Rattus norvegicus Acsm1 (medium-chain acyl-CoA ligase) [A0A0G2K125]

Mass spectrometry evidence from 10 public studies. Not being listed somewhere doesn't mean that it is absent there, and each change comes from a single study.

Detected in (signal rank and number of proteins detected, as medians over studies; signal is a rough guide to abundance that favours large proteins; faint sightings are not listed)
  liver: rank 170 of 3500 (6 studies, 100 to 290)
  liver microtissues: rank 160 of 880 (1 study)
  kidney: rank 2300 of 6500 (2 studies, 1700 to 2900)

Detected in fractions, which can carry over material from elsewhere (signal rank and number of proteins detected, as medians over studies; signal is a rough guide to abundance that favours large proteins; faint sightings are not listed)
  liver, microsomes: rank 1100 of 5400 (1 study)

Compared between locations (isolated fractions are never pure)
  brain vs liver, in Rattus norvegicus: quantified only in liver (n=3)
  kidney vs liver, in Rattus norvegicus: 14-fold lower (n=3)